Bzw2 (eIF5-mimic protein 1), Rattus norvegicus [Q9WTT7]

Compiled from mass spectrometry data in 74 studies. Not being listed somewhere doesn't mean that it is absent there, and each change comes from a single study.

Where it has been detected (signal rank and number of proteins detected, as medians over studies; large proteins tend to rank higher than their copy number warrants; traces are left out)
- left atrium; rank 390 of 5600 (1 study)
- right atrium; rank 430 of 5700 (1 study)
- right ventricle; rank 450 of 5300 (1 study)
- left ventricle; rank 480 of 5400 (1 study)
- primitive heart tube; rank 800 of 7100 (1 study)
- heart left ventricle; rank 560 of 3300 (4 studies, 190 to 830)
- heart; rank 590 of 3100 (12 studies, middle half 480 to 720)
- heart primordium; rank 920 of 7200 (1 study)
- heart ventricle; rank 570 of 2100 (1 study)
- oligodendrocyte precursor cells; rank 740 of 3400 (1 study)
- cortical neurons; rank 840 of 3300 (2 studies, 770 to 900)
- INS-1 832/13 cells; rank 910 of 3200 (1 study)
- NR8383 cells; rank 1500 of 6000 (1 study)
- plantaris muscle; rank 650 of 1100 (1 study)
- RCS cells; rank 1100 of 3400 (1 study)
- kidney; rank 1700 of 7300 (3 studies, 1200 to 4700)
- bone marrow mesenchymal stromal cells; rank 1800 of 7300 (1 study)
- spleen; rank 1100 of 2600 (1 study)
- cardiomyocytes; rank 1300 of 3500 (4 studies, 760 to 1500)
- muscle; rank 840 of 1400 (1 study)
- nucleus accumbens; rank 1700 of 5900 (2 studies, 1600 to 1800)
- medial prefrontal cortex; rank 1500 of 4500 (1 study)
- INS-1E cells; rank 1800 of 6300 (2 studies, 1200 to 2400)
- submandibular gland; rank 1600 of 4700 (1 study)
- lung; rank 1900 of 6400 (2 studies, 1600 to 2200)
- lateral septum; rank 1500 of 3800 (1 study)
- cardiac fibroblasts; rank 1300 of 2800 (1 study)
- frontal cortex; rank 2100 of 6700 (1 study)
- skeletal muscle; rank 1300 of 2600 (2 studies, 740 to 1900)
- testis; rank 1500 of 2900 (1 study)
- INS-1 cells; rank 2000 of 5000 (1 study)
- PC12 cells; rank 1700 of 3600 (3 studies, 950 to 1700)
- cultured neuronal cells; rank 2200 of 6300 (1 study)
- prostate; rank 1900 of 3900 (1 study)
- Sertoli cells; rank 2000 of 4400 (1 study)
- cardiomyocyte-neuron co-culture; rank 1600 of 2500 (1 study)
- ovary; rank 1600 of 2400 (1 study)
- brain; rank 1800 of 3200 (3 studies, 1400 to 2000)
- liver; rank 2100 of 3900 (4 studies, 1700 to 3300)
- neurointermediate lobe of pituitary; rank 2900 of 7400 (2 studies, 2500 to 3300)
- thymus; rank 2100 of 3800 (1 study)
- astrocytes; rank 2100 of 3700 (1 study)
- atrial cardiomyocytes; rank 2300 of 4400 (1 study)
- spinal cord; rank 2800 of 6000 (2 studies, 2600 to 3100)
- cerebellar white matter; rank 2700 of 4900 (1 study)
- hippocampus; rank 2900 of 5600 (5 studies, 1200 to 3700)
- cerebellum molecular layer; rank 2900 of 5100 (1 study)
- kidney tubules; rank 3700 of 5900 (1 study)

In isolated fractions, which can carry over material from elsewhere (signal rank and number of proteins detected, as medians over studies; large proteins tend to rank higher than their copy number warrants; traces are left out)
- NCI-H358 cells in decellularized lung scaffold, extracellular matrix extract (Homo sapiens with Rattus norvegicus); rank 380 of 3000 (1 study)
- right ventricle, mitochondria; rank 550 of 2500 (1 study)
- cultured neurons, membranes; rank 650 of 2300 (1 study)
- INS-1E cells, cytoplasm; rank 1300 of 6800 (1 study)
- L6 myoblasts, membranes; rank 1400 of 6200 (1 study)

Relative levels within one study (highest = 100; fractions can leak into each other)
- heart 100, skeletal muscle 63, spleen 32, testis 20, down to liver 12
- skeletal muscle 100, lung 41, testis 35, kidney 25
- fractions of INS-1E cells: cytoplasm 100, whole 36, membranes 6, nucleus 4

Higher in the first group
- rat INS-1E insulinoma cells; thapsigargin 200 nM (24 h) vs untreated: 2× (n=2)

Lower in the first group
- angiotumoroids of primary rat breast tumor cells co-cultured with adipose-derived microvascular fragments in low-attachment culture vs spheroids of primary rat breast tumor cells grown in low-attachment culture; angiotumoroid (tumor cells plus microvascular fragments) vs tumor cell spheroid: 1.7× (n=4)
- neonatal rat ventricular myocytes in culture; Tbx18 transduction vs GFP transduction: 1.6× (n=5)

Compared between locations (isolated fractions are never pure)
- Rattus norvegicus INS-1E cells; cytoplasm vs total lysate: 2× higher (n=3)
- Rattus norvegicus INS-1E cells; membrane fraction vs total lysate: 7× lower (n=3)
- Rattus norvegicus INS-1E cells; nucleus vs total lysate: 10× lower (n=3)
- Rattus norvegicus; leg muscle vs kidney: 4.3× higher (n=4)